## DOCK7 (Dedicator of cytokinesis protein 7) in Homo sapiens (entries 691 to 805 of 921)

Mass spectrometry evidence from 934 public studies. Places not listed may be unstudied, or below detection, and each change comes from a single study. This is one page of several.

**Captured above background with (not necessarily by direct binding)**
GFP-NRBP1 pull-down vs wild-type cells (no GFP), untreated, in anti-GFP pull-downs from human HEK293 cells: 2.1× (n=5, technical repeats)
HA-miniTurboID-DPP9 S730A pull-down vs cells without bait, both with thapsigargin, in streptavidin pull-downs of biotinylated proteins from human HEK293 DPP9 knockout Flp-In T-REx cells: 16× (n=2)
FLAG-SCRIB pull-down vs control pull-down, in anti-FLAG pull-downs from human HEK293T cells: 4.7× (n=9)
BirA*-LSD1 pull-down vs BirA*-NLS, in streptavidin pull-downs from human HEK293T cells transiently expressing BirA* fusion proteins: 3.3× (n=3)
HDAC1-BirA* pull-down vs BirA*-NLS, in streptavidin pull-downs from human HEK293T cells transiently expressing BirA* fusion proteins: 2.5× (n=3)
BirA*-CoREST1 pull-down vs BirA*-NLS, in streptavidin pull-downs from human HEK293T cells transiently expressing BirA* fusion proteins: 3× (n=3)
BirA*-PHF21A pull-down vs BirA*-NLS, in streptavidin pull-downs from human HEK293T cells transiently expressing BirA* fusion proteins: 2.7× (n=3)
TurboID-FOXQ1 pull-down vs TurboID alone, in streptavidin pull-downs from human HEK293T cells expressing TurboID, treated with biotin: 4.4× (n=4)
miniTurbo-CSNK1G1 (30 min biotin) vs miniTurbo-V5 alone (60 min biotin), in streptavidin pull-downs from human HEK293T cells: 20× (n=3)
miniTurbo-CSNK1G2 (30 min biotin) vs miniTurbo-V5 alone (60 min biotin), in streptavidin pull-downs from human HEK293T cells: 11× (n=3)
miniTurbo-CSNK1G3 (30 min biotin) vs miniTurbo-V5 alone (60 min biotin), in streptavidin pull-downs from human HEK293T cells: 14× (n=3)
FLAG-YARS1 pull-down vs FLAG tag alone, in anti-FLAG pull-downs from human HEK293T cells transfected with FLAG-tagged YARS1 vs anti-FLAG pull-downs from human HEK293T cells transfected with FLAG tag only: quantified only in FLAG-YARS1 (n=3)
TurboID-FOXN4 pull-down vs TurboID alone, in streptavidin pull-downs from human 293T cells expressing TurboID: 7.7× (n=3)
TRMT112-BirA* pull-down vs BirA* alone, in BioID streptavidin pull-downs from human HEK293T cells: 5.2× (n=5)
TRMT112-BirA* pull-down vs eGFP-BirA*, in BioID streptavidin pull-downs from human HEK293T cells: 6.7× (n=5)
EGFP-SEPT6 with RID-CA pull-down vs empty vector control, in anti-EGFP pull-downs from human HEK293T cells: 2.4× (n=3)
EGFP-SEPT6 with RID-WT pull-down vs empty vector control, in anti-EGFP pull-downs from human HEK293T cells: 3.9× (n=3)
EGFP-SEPT6-4KR with RID-WT pull-down vs empty vector control, in anti-EGFP pull-downs from human HEK293T cells: 4.2× (n=3)
BioID1-LRRK2 pull-down vs BioID1 tag alone, in BioID1 streptavidin pull-downs from human HEK293T cells: 2.8× (n=8)
MCP-BEL1-VP16x2 pull-down vs unfused MCP pull-down, in anti-FLAG pull-downs from human HEK293T cells expressing dCas9 and a CXCR4-targeting gRNA: quantified only in BEL1-VP16x2 (n=4)
MCP-VP16x2-BEL1 pull-down vs unfused MCP pull-down, in anti-FLAG pull-downs from human HEK293T cells expressing dCas9 and a CXCR4-targeting gRNA: quantified only in VP16x2-BEL1 (n=4)
MCP-E1A-HSF1-MLLx3 pull-down vs unfused MCP pull-down, in anti-FLAG pull-downs from human HEK293T cells expressing dCas9 and a CXCR4-targeting gRNA: quantified only in E1A-HSF1-MLLx3 (n=4)
MCP-VIRF2-ICP4-11-MLLx3 pull-down vs unfused MCP pull-down, in anti-FLAG pull-downs from human HEK293T cells expressing dCas9 and a CXCR4-targeting gRNA: quantified only in VIRF2-ICP4-MLLx3 (n=4)
BBS6-GFP pull-down vs GFP alone, in anti-GFP pull-downs from human HEK293T cells transfected with GFP constructs: quantified only in BBS6 bait (n=4)
anti-AAK1 IP from wild-type vs AAK1 knockout cells, in anti-AAK1 immunoprecipitates from human hTERT RPE1 cells: 9.6× (n=4)
Kv1.3-TurboID fusion pull-down vs non-TurboID control pull-down, in streptavidin pull-downs of biotinylated proteins from human Jurkat T cells: quantified only in Kv1.3-TurboID (n=3)
AS25 monobody pull-down vs HA4 Y87A control monobody pull-down, in streptavidin pull-downs with biotinylated monobodies from human K562 cell lysate: 79× (n=3)
ARNTL pull-down vs IgG, cells in FBS, in RIME pull-downs from human LNCaP prostate cancer cells: 8.4× (n=4)
ARNTL pull-down vs IgG, cells treated with enzalutamide for 48 h, in RIME pull-downs from human LNCaP prostate cancer cells: 11× (n=4)
HA-AURORA A pull-down vs empty vector control, both with RNase treatment, in anti-HA immunoprecipitates from thymidine-synchronized S-phase human MV4-11 cells: quantified only in AURKA bait +RNase (n=2)
APEX2-CCNF biotinylation with biotin-phenol vs without biotin-phenol, in streptavidin pull-downs from human SH-SY5Y cells stably expressing myc-APEX2-CCNF: 16× (n=3)
HA-NPHP4 wild-type pull-down vs HA-GFP alone, in anti-HA pull-downs from human SK-N-BE2 neuroblastoma cells expressing HA-tagged proteins: 2.3× (n=4)

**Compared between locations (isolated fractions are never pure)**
embryonal carcinoma cells vs foreskin fibroblasts, in Homo sapiens: quantified only in Fibroblasts (n=3)
late vs early endosomes, infected without amphotericin B, in Homo sapiens A549 cells: 2.2× lower (n=3)
exomeres vs extracellular vesicle pellet, 2D culture, in conditioned medium of human DiFi colorectal cancer cells: 4× lower (n=3)
supermeres vs extracellular vesicle pellet, 2D culture, in conditioned medium of human DiFi colorectal cancer cells: quantified only in EV pellet 2D (n=3)
embryonic stem cells vs foreskin fibroblasts, in Homo sapiens: 2× lower (n=3)
fibroblasts vs iPSCs, in Homo sapiens: 2.8× higher (n=3)
foreskin fibroblasts vs H9 embryonic stem cells, in Homo sapiens: 1.5× higher (n=3)
foreskin fibroblasts vs HS980 embryonic stem cells, in Homo sapiens: 1.9× higher (n=3)
nuclear vs cytoplasmic fraction, mock-infected, in Homo sapiens foreskin fibroblasts: 2.1× higher (n=3)
immortalized HCMEC/D3 cells vs primary HBMVEC, in Homo sapiens: 1.6× higher (n=3)
hepatic stellate cells vs hepatocytes, in Homo sapiens: 5.4× higher (n=3)
HUVECs vs iPSCs, in Homo sapiens: 1.8× lower (n=3)
neurites vs somata, wild-type ZNF804A, in Homo sapiens iPSC-derived cortical neurons: 1.9× higher (n=5)
KURAMOCHI vs OVSAHO cells, in Homo sapiens: 1.8× higher (n=6)
KURAMOCHI vs NIHOVCAR3 cells, in Homo sapiens: 1.5× higher (n=6)
KURAMOCHI vs CAOV3 cells, in Homo sapiens: 1.6× higher (n=6)
islets vs exocrine tissue, non-pregnant, in Homo sapiens: 1.5× higher (n=6)
RKO cells vs iPSCs, in Homo sapiens: 2.6× higher (n=3)
small extracellular vesicles vs cell lysate, in human SW480 colorectal cancer cells: 6.8× higher (n=3)
large extracellular vesicles vs cell lysate, in human SW480 colorectal cancer cells: 9× higher (n=3)
small membrane-bound remnants vs cell lysate, in human SW480 colorectal cancer cells: 7.1× higher (n=3)
small extracellular vesicles vs cell lysate, in human SW620 colorectal cancer cells: 15× higher (n=3)
large extracellular vesicles vs cell lysate, in human SW620 colorectal cancer cells: 16× higher (n=3)
small membrane-bound remnants vs cell lysate, in human SW620 colorectal cancer cells: 4.5× higher (n=3)

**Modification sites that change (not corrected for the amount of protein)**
S1306 phosphorylation (Q96N67): 10% serum (10 min) vs untreated, in human ML-1 cells: 1.5× higher (n=4)
S1306 phosphorylation (Q96N67): SCF (8 min) vs untreated, in human skin-derived mast cells cultured from skin: 1.9× higher (n=3)
S1306 phosphorylation (Q96N67): SCF (30 min) vs untreated, in human skin-derived mast cells cultured from skin: 2× higher (n=3)
S1306 phosphorylation (Q96N67): SCF (8 min) vs untreated, in human skin-derived mast cells cultured from foreskin tissue: 1.9× higher (n=3)
S1306 phosphorylation (Q96N67): SCF (30 min) vs untreated, in human skin-derived mast cells cultured from foreskin tissue: 2× higher (n=3)
S1368 phosphorylation (Q96N67): 2 µM rosiglitazone vs solvent control, in differentiated human SGBS adipocytes at day 12: 3.8× higher (n=4)
S1383 phosphorylation (Q96N67): SARS-CoV-2 infection (24 h) vs mock, in human A549-ACE2 cells: 1.6× higher (n=3)
S1383 phosphorylation (Q96N67): 30 min anti-IgM stimulation vs unstimulated, both with DMSO solvent, in human BL-2 Burkitt lymphoma cells: 2.2× higher (n=2)
S1383 phosphorylation (Q96N67): 10% serum (10 min) vs untreated, in human cardiac myocytes (HCM) in culture: 1.9× higher (n=4)
S1383 phosphorylation (Q96N67): differentiated adipocytes (solvent) vs preadipocytes, in differentiated human SGBS adipocytes at day 12 vs human SGBS preadipocytes: quantified only in preadipocytes (n=4)
S1403 phosphorylation (Q96N67): 10% serum (10 min) vs untreated, in human cardiac myocytes (HCM) in culture: 2.4× lower (n=4)
S1403 phosphorylation (Q96N67): USP7 inhibitor (4 h) vs untreated, in human retinal pigment epithelial cells: 1.3× higher (n=2)
S1403 phosphorylation (Q96N67): okadaic acid vs untreated, in human retinal pigment epithelial cells: 6.1× higher (n=3)
S1430 phosphorylation (Q96N67): RICTOR shRNA vs scrambled shRNA, both after ionizing irradiation, in human ACHN kidney cancer cells with RICTOR shRNA vs human ACHN kidney cancer cells with scrambled shRNA: 42× lower (n=4)
S1430 phosphorylation (Q96N67): 2 µM rosiglitazone vs solvent control, in differentiated human SGBS adipocytes at day 12: 1.7× higher (n=4)
S1430 phosphorylation (Q96N67): 8 days vs 0 min of differentiation, in human pluripotent stem cells differentiating into cerebral organoids: 1.6× higher (n=4)
S1432 phosphorylation (Q96N67): RICTOR shRNA vs scrambled shRNA, both not irradiated, in human ACHN kidney cancer cells with RICTOR shRNA vs human ACHN kidney cancer cells with scrambled shRNA: 1.9× lower (n=4)
S1432 phosphorylation (Q96N67): CRP-XL (10 µg/ml, 5 min) vs resting, in washed blood platelets from healthy adult volunteers: 1.4× higher (n=5)
S1432 phosphorylation (Q96N67): 10% serum (10 min) vs untreated, in human BT-474 cells: 1.6× lower (n=4)
S1432 phosphorylation (Q96N67): MRTX1257 (24 h) vs DMSO, in human MIA PaCa-2 pancreatic cancer cells: 1.3× higher (n=4)
S1432 phosphorylation (Q96N67): okadaic acid vs untreated, in human retinal pigment epithelial cells: 2.5× higher (n=3)
S1432 phosphorylation (Q96N67): 2 µM rosiglitazone vs solvent control, in differentiated human SGBS adipocytes at day 12: 1.5× higher (n=4)
S1432 phosphorylation (Q96N67): 4 days vs 0 min of differentiation, in human pluripotent stem cells differentiating into cerebral organoids: 1.8× higher (n=4)
S1432 phosphorylation (Q96N67): 8 days vs 0 min of differentiation, in human pluripotent stem cells differentiating into cerebral organoids: 2.9× higher (n=4)
S1434 phosphorylation (Q96N67): DYRK1B-SFB overexpression (doxycycline, 36 h) vs DYRK1B control line, in human RPE1 epithelial cells: 1.7× higher (n=2)
S1438 phosphorylation (Q96N67): 30 min anti-IgM stimulation vs unstimulated, both with DMSO solvent, in human BL-2 Burkitt lymphoma cells: 1.3× lower (n=2)
S1438 phosphorylation (Q96N67): 10% serum (10 min) vs untreated, in human cardiac myocytes (HCM) in culture: 2.2× lower (n=4)
S1438 phosphorylation (Q96N67): 10% serum (10 min) vs untreated, in human DLD-1 cells: 1.5× lower (n=4)
S1438 phosphorylation (Q96N67): Salmonella infection (30 min) vs uninfected, in human HCT116 cells: 2× lower (n=3)
S1438 phosphorylation (Q96N67): Salmonella infection for 2 h vs 30 min, in human HCT116 cells: 1.7× higher (n=3)
S1438 phosphorylation (Q96N67): monkeypox virus infection (12 h) vs mock, in human foreskin fibroblast HFF-1 cells: 1.9× lower (n=5)
S1438 phosphorylation (Q96N67): 10% serum (10 min) vs untreated, in human ML-1 cells: 1.9× lower (n=4)
S1438 phosphorylation (Q96N67): lapatinib (24 h) vs DMSO, in human OE19 oesophageal adenocarcinoma cells: 1.9× higher (n=3)
S1438 phosphorylation (Q96N67): okadaic acid vs untreated, in human retinal pigment epithelial cells: 1.5× higher (n=3)
S180 phosphorylation (Q96N67): RICTOR shRNA vs scrambled shRNA, both not irradiated, in human ACHN kidney cancer cells with RICTOR shRNA vs human ACHN kidney cancer cells with scrambled shRNA: 3× lower (n=4)
S180 phosphorylation (Q96N67): calcium ionophore-derived EVs (30 min) vs PBS, in human HMEC-1 microvascular endothelial cells: 1.8× higher (n=3)
S180 phosphorylation (Q96N67): DYRK1B-SFB overexpression (doxycycline, 36 h) vs DYRK1B control line, in human RPE1 epithelial cells: 1.3× higher (n=2)
S180 phosphorylation (Q96N67): DYRK1A(WT)-SFB overexpression vs parental, in human RPE-1 retinal pigment epithelial cells: 1.4× higher (n=4)
S180 phosphorylation (Q96N67): kinase-dead DYRK1A(K188R)-SFB vs wild-type DYRK1A-SFB overexpression, in human RPE-1 retinal pigment epithelial cells: 1.3× lower (n=4)
S180 phosphorylation (Q96N67): 4 days vs 0 min of differentiation, in human pluripotent stem cells differentiating into cerebral organoids: 1.5× higher (n=4)
S180 phosphorylation (Q96N67): 8 days vs 0 min of differentiation, in human pluripotent stem cells differentiating into cerebral organoids: 1.7× higher (n=4)
S182 phosphorylation (Q96N67): CT45 siRNA vs control siRNA, untreated, in human 59M ovarian cancer cells: 2.1× higher (n=4)
S182 phosphorylation (Q96N67): glucagon vs vehicle, in human hepatocellular carcinoma cells, phosphopeptide-enriched: quantified only in glucagon (n=4)
S182 phosphorylation (Q96N67): 10% serum (10 min) vs untreated, in human ML-1 cells: 2.7× lower (n=4)
S182 phosphorylation (Q96N67): okadaic acid vs untreated, in human retinal pigment epithelial cells: 1.4× lower (n=3)
S182 phosphorylation (Q96N67): 2 µM rosiglitazone vs solvent control, in differentiated human SGBS adipocytes at day 12: 13× higher (n=4)
S182 phosphorylation (Q96N67): differentiated adipocytes (solvent) vs preadipocytes, in differentiated human SGBS adipocytes at day 12 vs human SGBS preadipocytes: 18× lower (n=4)
S182 phosphorylation (Q96N67): LB-100 (4 µM, 12 h) vs untreated, in human SW-480 colorectal adenocarcinoma cells: 2.2× higher (n=4)
S190 phosphorylation (Q96N67): 10% serum (10 min) vs untreated, in human cardiac myocytes (HCM) in culture: 2.3× higher (n=4)
S190 phosphorylation (Q96N67): 10% serum (10 min) vs untreated, in human HepG2 cells: 1.8× higher (n=4)
S190 phosphorylation (Q96N67): 10% serum (10 min) vs untreated, in human ML-1 cells: 1.7× higher (n=4)
S2129 phosphorylation (Q96N67): hypoxia and glucose deprivation vs normoxia and glucose-replete, in human 5637 bladder cancer cells: 2.7× higher (n=3)
S2129 phosphorylation (Q96N67): 10% serum (10 min) vs untreated, in human BT-474 cells: 1.5× lower (n=4)
S2129 phosphorylation (Q96N67): 10% serum (10 min) vs untreated, in human HepG2 cells: 1.7× higher (n=4)
S2129 phosphorylation (Q96N67): 10% serum (10 min) vs untreated, in human ML-1 cells: 1.5× higher (n=4)
S2129 phosphorylation (Q96N67): USP7 inhibitor (2 h) vs untreated, in human retinal pigment epithelial cells: 1.3× lower (n=3)
S2129 phosphorylation (Q96N67): okadaic acid vs untreated, in human retinal pigment epithelial cells: 1.4× higher (n=3)
S24 phosphorylation (Q96N67): 10% serum (10 min) vs untreated, in human ML-1 cells: 3.4× higher (n=4)
S24 phosphorylation (Q96N67): USP7 inhibitor (2 h) vs untreated, in human retinal pigment epithelial cells: 1.4× higher (n=3)